# Putative rab7 member ras oncoprotein family (V5IJI8), Ixodes ricinus

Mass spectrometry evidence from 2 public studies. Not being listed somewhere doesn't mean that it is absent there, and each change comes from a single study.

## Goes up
- 3 days of feeding vs unfed [midgut of adult female Ixodes ricinus ticks]: 1.7x (n=3)
- 11 days after detachment vs unfed [midgut of adult female Ixodes ricinus ticks]: 2.1x (n=3)

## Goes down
- 4 weeks after detachment vs 14 days after detachment [midgut of Ixodes ricinus nymphs]: quantified only in 14 d after detachment (n=3)